PTPN11 (Tyrosine-protein phosphatase non-receptor type) in Felis catus

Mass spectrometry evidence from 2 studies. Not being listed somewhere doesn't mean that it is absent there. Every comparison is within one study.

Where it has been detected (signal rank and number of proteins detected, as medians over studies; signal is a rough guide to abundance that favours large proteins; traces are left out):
• skeletal muscle [rank 860 of 2100 (1 study)]
• connective tissue [rank 970 of 1800 (1 study)]
• renal medulla [rank 1400 of 2400 (1 study)]
• renal cortex [rank 1400 of 2600 (1 study)]